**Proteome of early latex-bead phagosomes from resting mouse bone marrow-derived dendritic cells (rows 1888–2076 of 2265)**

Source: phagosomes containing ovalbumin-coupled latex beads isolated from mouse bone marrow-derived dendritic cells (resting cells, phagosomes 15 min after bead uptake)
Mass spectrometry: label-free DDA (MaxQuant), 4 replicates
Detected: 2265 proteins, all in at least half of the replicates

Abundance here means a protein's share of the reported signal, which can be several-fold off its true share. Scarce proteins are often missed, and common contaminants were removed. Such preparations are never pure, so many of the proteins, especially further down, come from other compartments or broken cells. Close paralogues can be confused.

Zinc finger CCCH domain-containing protein 4 (Zc3h4): 6.8 ppm, seen in 2 of 4; ADP-ribosylation factor GTPase-activating protein 1 (Arfgap1): 6.7 ppm, seen in 3 of 4, usual location: cytoplasm and Golgi; PH and SEC7 domain-containing protein 4 (Psd4): 6.7 ppm, seen in 2 of 4, usual location: cell membrane and cell projection; U1 small nuclear ribonucleoprotein A (Snrpa): 6.7 ppm, seen in 2 of 4, usual location: nucleus; Phosphatidylserine synthase 2 (Ptdss2): 6.7 ppm, seen in 2 of 4, usual location: endoplasmic reticulum and membrane; SAM domain-containing protein SAMSN-1 (Samsn1): 6.7 ppm, seen in 3 of 4, usual location: nucleus and cytoplasm; Serine/threonine-protein kinase mTOR (Mtor): 6.7 ppm, seen in 3 of 4, usual location: lysosome and endoplasmic reticulum; Protein YIPF3 (Yipf3): 6.7 ppm, seen in 2 of 4, usual location: cell membrane and Golgi.
Casitas B-lineage lymphoma b (Cblb): 6.6 ppm, seen in 2 of 4; Isoleucine--tRNA ligase, mitochondrial (Iars2): 6.6 ppm, seen in 2 of 4; Phosphatidylinositol 3,4,5-trisphosphate 5-phosphatase 2 (Inppl1): 6.5 ppm, seen in 2 of 4, usual location: cytoplasm and cytosol; Transaldolase (Taldo1): 6.5 ppm, seen in 2 of 4, usual location: nucleus and cytoplasm; Serine/threonine-protein kinase N2 (Pkn2): 6.4 ppm, seen in 2 of 4, usual location: cytoplasm and nucleus; Bridge-like lipid transfer protein family member 1 (Bltp1): 6.4 ppm, seen in 2 of 4, usual location: cell membrane and endoplasmic reticulum; Prenylated Rab acceptor protein 1 (Rabac1): 6.4 ppm, seen in 2 of 4, usual location: cell membrane and cytoplasm; Isocitrate dehydrogenase [NADP], mitochondrial (Idh2): 6.4 ppm, seen in 2 of 4, usual location: mitochondrion.
UV radiation resistance-associated protein (Uvrag): 6.4 ppm, seen in 2 of 4, usual location: late endosome and lysosome; Probable ATP-dependent RNA helicase DDX46 (Ddx46): 6.4 ppm, seen in 2 of 4, usual location: nucleus and cajal body; Beta-glucuronidase (Gusb): 6.4 ppm, seen in 2 of 4, usual location: lysosome and endoplasmic reticulum; Glutamine synthetase (Glul): 6.4 ppm, seen in 2 of 4, usual location: cytoplasm and cytosol; NF-kappa-B-activating protein (Nkap): 6.4 ppm, seen in 2 of 4, usual location: nucleus; Proteasome subunit beta type-10 (Psmb10): 6.4 ppm, seen in 2 of 4, usual location: cytoplasm and nucleus; Coiled-coil domain-containing protein 22 (Ccdc22): 6.3 ppm, seen in 2 of 4, usual location: endosome and cytoplasm; Sodium/potassium-transporting ATPase subunit beta-3 (Atp1b3): 6.3 ppm, seen in 2 of 4, usual location: apical cell membrane and basolateral cell membrane.
UDP-N-acetylglucosamine transferase subunit ALG14 (Alg14): 6.3 ppm, usual location: endoplasmic reticulum; Kinesin-like protein KIF2A (Kif2a): 6.3 ppm, seen in 2 of 4, usual location: cytoplasm and cytoskeleton; Agrin (Agrn): 6.3 ppm, seen in 2 of 4, usual location: synapse and cell membrane; Acyl-coenzyme A thioesterase 9, mitochondrial (Acot9): 6.2 ppm, seen in 2 of 4, usual location: mitochondrion; Thioredoxin domain-containing protein 11 (Txndc11): 6.1 ppm, seen in 2 of 4; Ubiquitin carboxyl-terminal hydrolase (Usp9x): 6.1 ppm, seen in 3 of 4; Protein AATF (Aatf): 6.1 ppm, seen in 3 of 4, usual location: nucleus and nucleolus; Peroxiredoxin-4 (Prdx4): 6.1 ppm, seen in 2 of 4, usual location: cytoplasm and endoplasmic reticulum.
Interferon-induced transmembrane protein 1 (Ifitm1): 6 ppm, seen in 2 of 4, usual location: cell membrane and lysosome; S-formylglutathione hydrolase (Esd): 6 ppm, seen in 2 of 4; DnaJ homolog subfamily C member 7 (Dnajc7): 6 ppm, seen in 2 of 4, usual location: cytoplasm and nucleus; Protein Zfc3h1 (Zfc3h1): 6 ppm, seen in 2 of 4; Nuclear factor of activated T-cells, cytoplasmic 2 (Nfatc2): 6 ppm, seen in 2 of 4, usual location: cytoplasm and nucleus; Regulator of G-protein signaling 3 (Rgs3): 6 ppm, seen in 3 of 4, usual location: cytoplasm and cell membrane; Junction plakoglobin (Jup): 6 ppm, seen in 2 of 4, usual location: cell junction and adherens junction; SLIT-ROBO Rho GTPase-activating protein 2 (Srgap2): 6 ppm, seen in 2 of 4, usual location: cell membrane and cell projection.
Ubiquitin-conjugating enzyme E2 N (Ube2n): 5.9 ppm, seen in 2 of 4, usual location: nucleus and cytoplasm; BRISC complex subunit Abraxas 2 (Abraxas2): 5.9 ppm, seen in 2 of 4, usual location: cytoplasm and nucleus; Phospholipase B-like 1 (Plbd1): 5.9 ppm, seen in 3 of 4, usual location: lysosome; NADH dehydrogenase [ubiquinone] 1 alpha subcomplex subunit 2 (Ndufa2): 5.9 ppm, seen in 2 of 4, usual location: mitochondrion; Selenoprotein H (Selenoh): 5.9 ppm, seen in 2 of 4; Receptor-type tyrosine-protein phosphatase epsilon (Ptpre): 5.9 ppm, seen in 2 of 4, usual location: cell membrane and cytoplasm; E3 ubiquitin-protein ligase RING2 (Rnf2): 5.8 ppm, usual location: nucleus and cytoplasm; Golgi phosphoprotein 3-like (Golph3l): 5.8 ppm, seen in 2 of 4, usual location: Golgi.
MICAL-like protein 1 (Micall1): 5.8 ppm, seen in 3 of 4, usual location: recycling endosome membrane and late endosome membrane; Tetratricopeptide repeat protein 1 (Ttc1): 5.8 ppm, seen in 2 of 4; NFU1 iron-sulfur cluster scaffold homolog, mitochondrial (Nfu1): 5.8 ppm, seen in 3 of 4; Alpha-1,3-mannosyl-glycoprotein 2-beta-N-acetylglucosaminyltransferase (Mgat1): 5.7 ppm, seen in 2 of 4, usual location: Golgi and cytoplasm; Structural maintenance of chromosomes protein (Smc4): 5.7 ppm, seen in 2 of 4; Phospholipase D1 (Pld1): 5.7 ppm, seen in 2 of 4; Pre-B-cell leukemia transcription factor-interacting protein 1 (Pbxip1): 5.7 ppm, seen in 3 of 4, usual location: cytoplasm and cytoskeleton; RNA polymerase II-associated factor 1 homolog (Paf1): 5.7 ppm, seen in 2 of 4, usual location: nucleus.
Zinc finger RNA-binding protein (Zfr): 5.7 ppm, seen in 2 of 4, usual location: nucleus and cytoplasm; C-Jun-amino-terminal kinase-interacting protein 4 (Spag9): 5.7 ppm, seen in 2 of 4, usual location: cytoplasm and perinuclear region; Large ribosomal subunit protein uL1m (Mrpl1): 5.7 ppm, seen in 3 of 4, usual location: mitochondrion; Gephyrin (Gphn): 5.6 ppm, seen in 2 of 4, usual location: postsynaptic cell membrane and cell membrane; Large ribosomal subunit protein mL65 (Mrps30): 5.6 ppm, seen in 2 of 4, usual location: mitochondrion; Phosphatidylinositol 3,4,5-trisphosphate-dependent Rac exchanger 1 protein (Prex1): 5.6 ppm, seen in 3 of 4, usual location: cytoplasm and cytosol; Peptidyl-prolyl cis-trans isomerase NIMA-interacting 1 (Pin1): 5.6 ppm, seen in 2 of 4, usual location: nucleus and cytoplasm; Ribosome quality control complex subunit TCF25 (Tcf25): 5.5 ppm, seen in 3 of 4, usual location: nucleus and cytoplasm.
Mitotic spindle assembly checkpoint protein MAD1 (Mad1l1): 5.5 ppm, seen in 3 of 4, usual location: nucleus and chromosome; Monocyte differentiation antigen CD14 (Cd14): 5.5 ppm, seen in 2 of 4, usual location: cell membrane and secreted; Paxillin (Pxn): 5.5 ppm, seen in 2 of 4, usual location: cytoplasm and cytoskeleton; Interferon-inducible double-stranded RNA-dependent protein kinase activator A (Prkra): 5.4 ppm, seen in 2 of 4, usual location: cytoplasm and perinuclear region; Translocation protein SEC63 homolog (Sec63): 5.4 ppm, seen in 2 of 4, usual location: endoplasmic reticulum; Enhancer of mRNA decapping 4, isoform CRA_b (Edc4): 5.4 ppm, seen in 2 of 4; Ras-related protein Rab-12 (Rab12): 5.3 ppm, seen in 2 of 4, usual location: recycling endosome membrane and lysosome; Disintegrin and metalloproteinase domain-containing protein 10 (Adam10): 5.3 ppm, seen in 2 of 4, usual location: cell membrane and Golgi.
Lipopolysaccharide-responsive and beige-like anchor protein (Lrba): 5.3 ppm, seen in 2 of 4, usual location: cell membrane and endoplasmic reticulum; Protein DENND6A (Dennd6a): 5.3 ppm, seen in 2 of 4, usual location: recycling endosome and cytoplasm; 4-trimethylaminobutyraldehyde dehydrogenase (Aldh9a1): 5.3 ppm, seen in 2 of 4, usual location: cytoplasm and cytosol; 5'-3' exoribonuclease 1 (Xrn1): 5.3 ppm, seen in 2 of 4, usual location: cytoplasm; Girdin (Ccdc88a): 5.3 ppm, seen in 2 of 4, usual location: cell membrane and cytoplasm; MICAL-like protein 2 (Micall2): 5.2 ppm, seen in 2 of 4; Vesicular integral-membrane protein VIP36 (Lman2): 5.2 ppm, seen in 2 of 4, usual location: Golgi; SUN domain-containing protein 2 (Sun2): 5.2 ppm, seen in 2 of 4, usual location: nucleus and endosome membrane.
LIM domain-containing protein 1 (Limd1): 5.2 ppm, seen in 2 of 4, usual location: cytoplasm and nucleus; Polypyrimidine tract-binding protein 3 (Ptbp3): 5.2 ppm, seen in 3 of 4; Zinc finger Ran-binding domain-containing protein 2 (Zranb2): 5.2 ppm, seen in 2 of 4; Protein phosphatase 1 regulatory subunit 3 (Ppp1r3d): 5.1 ppm, seen in 2 of 4; Protein kinase C and casein kinase substrate in neurons protein 1 (Pacsin1): 5.1 ppm, seen in 2 of 4, usual location: cytoplasm and cell projection; Bromodomain-containing protein 7 (Brd7): 5.1 ppm, seen in 3 of 4, usual location: nucleus and chromosome; M-phase phosphoprotein 6 (Mphosph6): 5.1 ppm, seen in 2 of 4, usual location: nucleus and nucleolus; Triple functional domain protein (Trio): 5.1 ppm, seen in 3 of 4, usual location: cytoplasm and cell projection.
Phosphatidylinositol 5-phosphate 4-kinase type-2 alpha (Pip4k2a): 5.1 ppm, seen in 2 of 4, usual location: cell membrane and nucleus; Interleukin enhancer-binding factor 3 (Ilf3): 5.1 ppm, seen in 2 of 4, usual location: nucleus and nucleolus; Protein FAM3C (Fam3c): 5 ppm, seen in 3 of 4; U2 snRNP-associated SURP motif-containing protein (U2surp): 5 ppm, seen in 2 of 4, usual location: nucleus; Ubiquitin carboxyl-terminal hydrolase 14 (Usp14): 5 ppm, seen in 3 of 4, usual location: cytoplasm and cell membrane; Low-density lipoprotein receptor-related protein 12 (Lrp12): 5 ppm, seen in 2 of 4, usual location: membrane and coated pit; RNA-binding protein PNO1 (Pno1): 5 ppm, seen in 3 of 4, usual location: nucleus and nucleolus; Mitogen-activated protein kinase kinase kinase 20 (Map3k20): 4.9 ppm, seen in 2 of 4, usual location: cytoplasm and nucleus.
3-hydroxyisobutyrate dehydrogenase, mitochondrial (Hibadh): 4.9 ppm, seen in 2 of 4, usual location: mitochondrion; Serine incorporator 1 (Serinc1): 4.8 ppm, seen in 3 of 4, usual location: endoplasmic reticulum; Synapsin-3 (Syn3): 4.8 ppm, seen in 2 of 4, usual location: cytoplasmic vesicle and secretory vesicle; Electrogenic aspartate/glutamate antiporter SLC25A12, mitochondrial (Slc25a12): 4.8 ppm, seen in 3 of 4, usual location: mitochondrion; Furin (Furin): 4.8 ppm, seen in 2 of 4, usual location: Golgi and cell membrane; Sorting nexin-4 (Snx4): 4.8 ppm, seen in 2 of 4, usual location: early endosome and early endosome membrane; Protein Nfxl1 (Nfxl1): 4.8 ppm, seen in 2 of 4; ER degradation-enhancing alpha-mannosidase-like protein 2 (Edem2): 4.8 ppm, seen in 2 of 4, usual location: endoplasmic reticulum.
Coatomer subunit epsilon (Cope): 4.8 ppm, seen in 2 of 4, usual location: cytoplasm and Golgi; Plexin-D1 (Plxnd1): 4.7 ppm, seen in 2 of 4, usual location: cell membrane and cell projection; Protein Nbas (Nbas): 4.7 ppm, seen in 3 of 4; Nucleolar protein 9 (Nop9): 4.7 ppm, seen in 2 of 4; Cytochrome c1, heme protein, mitochondrial (Cyc1): 4.7 ppm, seen in 2 of 4, usual location: mitochondrion; CAP-Gly domain-containing linker protein 1 (Clip1): 4.7 ppm, seen in 3 of 4, usual location: cytoplasm and cytoskeleton; Coatomer subunit gamma-2 (Copg2): 4.7 ppm, seen in 2 of 4, usual location: cytoplasm and cytosol; Striatin-3 (Strn3): 4.7 ppm, seen in 2 of 4.
AP-3 complex subunit beta-1 (Ap3b1): 4.6 ppm, seen in 2 of 4, usual location: cytoplasmic vesicle and clathrin-coated vesicle membrane; FAD-linked sulfhydryl oxidase ALR (Gfer): 4.6 ppm, seen in 2 of 4, usual location: mitochondrion; Hyaluronan and proteoglycan link protein 1 (Hapln1): 4.6 ppm, seen in 2 of 4, usual location: secreted and extracellular space; Beta-mannosidase (Manba): 4.6 ppm, seen in 2 of 4, usual location: lysosome; RAB11-binding protein RELCH (Relch): 4.6 ppm, seen in 2 of 4, usual location: recycling endosome and Golgi; Transforming acidic coiled-coil-containing protein 1 (Tacc1): 4.5 ppm, seen in 2 of 4, usual location: cytoplasm and nucleus; Peptidyl-prolyl cis-trans isomerase FKBP4 (Fkbp4): 4.5 ppm, usual location: cytoplasm and cytosol; ATP-dependent RNA helicase DHX30 (Dhx30): 4.5 ppm, seen in 2 of 4, usual location: cytoplasm and mitochondrion.
Stress-induced-phosphoprotein 1 (Stip1): 4.5 ppm, seen in 2 of 4, usual location: cytoplasm and nucleus; Serine/threonine-protein kinase RIO3 (Riok3): 4.5 ppm, seen in 2 of 4, usual location: cytoplasm; Nuclear distribution protein nudE homolog 1 (Nde1): 4.4 ppm, seen in 2 of 4, usual location: cytoplasm and cytoskeleton; Probable splicing factor YJU2B (Yju2b): 4.4 ppm, seen in 2 of 4, usual location: nucleus; RNA-binding motif protein, X chromosome (Rbmx): 4.4 ppm, seen in 2 of 4, usual location: nucleus; Integral membrane protein 2C (Itm2c): 4.3 ppm, seen in 2 of 4, usual location: lysosome and cell membrane; ATP-dependent RNA helicase DDX24 (Ddx24): 4.3 ppm, seen in 3 of 4, usual location: cytoplasm and nucleus; Syntaxin-4 (Stx4): 4.3 ppm, seen in 2 of 4, usual location: cell membrane and cell projection.
Phosphatidylinositol 4-kinase alpha (Pi4ka): 4.3 ppm, seen in 3 of 4, usual location: cytoplasm and cell membrane; 1-phosphatidylinositol 4,5-bisphosphate phosphodiesterase gamma-2 (Plcg2): 4.3 ppm, seen in 2 of 4, usual location: membrane raft; GTPase IMAP family member 3 (Gimap3): 4.3 ppm, seen in 3 of 4, usual location: endoplasmic reticulum; Acetyl-CoA carboxylase 1 (Acaca): 4.3 ppm, seen in 2 of 4, usual location: cytoplasm and cytosol; Hepatoma-derived growth factor-related protein 2 (Hdgfl2): 4.3 ppm, seen in 2 of 4, usual location: cytoplasm and nucleus; Nuclear pore complex protein Nup107 (Nup107): 4.3 ppm, seen in 2 of 4, usual location: nucleus and nuclear pore complex; Centrosomal protein of 41 kDa (Cep41): 4.2 ppm, seen in 3 of 4, usual location: cytoplasm and cytoskeleton; SH2 domain-containing adapter protein B (Shb): 4.2 ppm, seen in 2 of 4, usual location: cytoplasm and cell membrane.
Helicase with zinc finger domain 2 (Helz2): 4.2 ppm, seen in 2 of 4; Telomerase RNA component interacting RNase (Trir): 4.2 ppm, seen in 2 of 4; Etoposide-induced protein 2.4 (Ei24): 4.2 ppm, seen in 2 of 4, usual location: nucleus and cytoplasm; Complement C3 (C3): 4.2 ppm, seen in 2 of 4, usual location: secreted and cell surface; Cancer-related nucleoside-triphosphatase homolog (Ntpcr): 4.2 ppm, seen in 2 of 4; Proliferation marker protein Ki-67 (Mki67): 4.2 ppm, seen in 2 of 4, usual location: chromosome and nucleus; Pyridoxal-dependent decarboxylase domain-containing protein 1 (Pdxdc1): 4.1 ppm, seen in 2 of 4; Trinucleotide repeat-containing gene 6B protein (Tnrc6b): 4.1 ppm, seen in 3 of 4, usual location: cytoplasm and p-body.
Eukaryotic translation initiation factor 5 (Eif5): 4.1 ppm, seen in 2 of 4, usual location: cytoplasm; Integrin beta-7 (Itgb7): 4.1 ppm, seen in 2 of 4, usual location: cell membrane; G-protein coupled receptor-associated protein LMBRD2 (Lmbrd2): 4.1 ppm, seen in 3 of 4, usual location: cell membrane; Golgin subfamily A member 1 (Golga1): 4 ppm, seen in 2 of 4, usual location: Golgi and cytoplasmic vesicle; Synaptophysin-like protein 1 (Sypl1): 4 ppm, seen in 2 of 4, usual location: cytoplasmic vesicle membrane and melanosome; WD repeat-containing protein 37 (Wdr37): 4 ppm, seen in 2 of 4, usual location: cytoplasm and nucleus; Stalled ribosome sensor GCN1 (Gcn1): 4 ppm, seen in 2 of 4, usual location: cytoplasm; Integrin beta-5 (Itgb5): 4 ppm, seen in 2 of 4, usual location: cell membrane.
Exocyst complex component 1 (Exoc1): 4 ppm, seen in 2 of 4; Ran GTPase-activating protein 1 (Rangap1): 3.9 ppm, seen in 2 of 4, usual location: cytoplasm and nucleus; Versican core protein (Vcan): 3.9 ppm, seen in 3 of 4, usual location: secreted and extracellular space; Protein Gm2382 (Gm2382): 3.9 ppm, seen in 2 of 4; TRIO and F-actin-binding protein (Triobp): 3.9 ppm, seen in 2 of 4, usual location: nucleus and cytoplasm; Anillin (Anln): 3.8 ppm, seen in 2 of 4, usual location: nucleus and cytoplasm; Thymosin beta-4 (Tmsb4x): 3.8 ppm, seen in 2 of 4, usual location: cytoplasm and cytoskeleton; Protein phosphatase 1H (Ppm1h): 3.8 ppm, seen in 2 of 4, usual location: nucleus and cytoplasm.
NFX1-type zinc finger-containing protein 1 (Znfx1): 3.8 ppm, seen in 2 of 4, usual location: mitochondrion and cytoplasm; Multivesicular body subunit 12A (Mvb12a): 3.8 ppm, seen in 2 of 4, usual location: cytoplasm and cytoskeleton; Alpha-taxilin (Txlna): 3.8 ppm, seen in 3 of 4; Structural maintenance of chromosomes protein 2 (Smc2): 3.8 ppm, seen in 3 of 4, usual location: nucleus and cytoplasm; Dolichyl-diphosphooligosaccharide--protein glycosyltransferase subunit MAGT1 (Magt1): 3.8 ppm, seen in 3 of 4, usual location: cell membrane and endoplasmic reticulum; ATP-binding cassette sub-family F member 2 (Abcf2): 3.7 ppm, seen in 2 of 4; Syntaxin-binding protein 3 (Stxbp3): 3.7 ppm, seen in 2 of 4, usual location: cytoplasm and cytosol; PDZ and LIM domain protein 7 (Pdlim7): 3.7 ppm, seen in 2 of 4, usual location: cytoplasm and cytoskeleton.
CDP-diacylglycerol--inositol 3-phosphatidyltransferase (Cdipt): 3.7 ppm, seen in 2 of 4, usual location: endoplasmic reticulum and cell membrane; NADH dehydrogenase [ubiquinone] 1 beta subcomplex subunit 11, mitochondrial (Ndufb11): 3.7 ppm, seen in 2 of 4, usual location: mitochondrion; Protein 0610031J06Rik (0610031J06Rik): 3.7 ppm, seen in 2 of 4; Delta(3,5)-Delta(2,4)-dienoyl-CoA isomerase, mitochondrial (Ech1): 3.7 ppm, seen in 3 of 4, usual location: mitochondrion and peroxisome; DNA-directed RNA polymerases I and III subunit RPAC2 (Polr1d): 3.7 ppm, seen in 2 of 4; Dedicator of cytokinesis protein 7 (Dock7): 3.6 ppm, seen in 2 of 4; Cleavage and polyadenylation specificity factor subunit 1 (Cpsf1): 3.6 ppm, seen in 2 of 4, usual location: nucleus and nucleoplasm; Probable ATP-dependent RNA helicase DDX27 (Ddx27): 3.6 ppm, seen in 2 of 4, usual location: nucleus and nucleolus.
Serine/threonine-protein phosphatase 1 regulatory subunit 10 (Ppp1r10): 3.6 ppm, seen in 2 of 4, usual location: nucleus and chromosome; Ubiquitin-protein ligase E3A (Ube3a): 3.6 ppm, seen in 2 of 4, usual location: cytoplasm and nucleus; THO complex subunit 1 (Thoc1): 3.6 ppm, seen in 2 of 4, usual location: nucleus and nucleoplasm; B-cell linker protein (Blnk): 3.6 ppm, seen in 2 of 4; GRIP and coiled-coil domain-containing protein 2 (Gcc2): 3.5 ppm, seen in 2 of 4, usual location: cytoplasm and Golgi; Replication factor C subunit 2 (Rfc2): 3.5 ppm, seen in 2 of 4, usual location: nucleus; Superoxide dismutase [Mn], mitochondrial (Sod2): 3.5 ppm, seen in 2 of 4, usual location: mitochondrion; Tyrosine--tRNA ligase, cytoplasmic (Yars1): 3.5 ppm, seen in 2 of 4, usual location: cytoplasm and nucleus.
E3 ubiquitin-protein ligase ZNF598 (Znf598): 3.5 ppm, seen in 2 of 4, usual location: cytoplasm and cytosol; Phosphatidylinositol 4-phosphate 3-kinase C2 domain-containing subunit alpha (Pik3c2a): 3.5 ppm, seen in 2 of 4, usual location: cell membrane and cytoplasmic vesicle; Protein Zmynd8 (Zmynd8): 3.5 ppm, seen in 2 of 4; Brefeldin A-inhibited guanine nucleotide-exchange protein 2 (Arfgef2): 3.5 ppm, seen in 2 of 4, usual location: cytoplasm and membrane; Serine/threonine-protein kinase MRCK beta (Cdc42bpb): 3.5 ppm, seen in 2 of 4, usual location: cytoplasm and cell membrane.